# Danio rerio selenof, Selenoprotein F

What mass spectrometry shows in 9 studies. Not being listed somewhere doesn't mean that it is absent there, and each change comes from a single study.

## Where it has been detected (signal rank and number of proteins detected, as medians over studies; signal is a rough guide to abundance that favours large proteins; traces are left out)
- brain | #480 of 800 (1 study)
- liver | #2000 of 5200 (1 study)
- eye | #1500 of 2700 (1 study)
- larval trunk | #2100 of 5700 (1 study)
- embryo | #2200 of 5700 (2 studies, 1200 to 3100)
- sperm | #2300 of 4700 (1 study)
- larva | #3100 of 6000 (1 study)

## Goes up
- eif2b3 knockout vs wild type, in deyolked whole zebrafish larvae: 1.8× (n=3)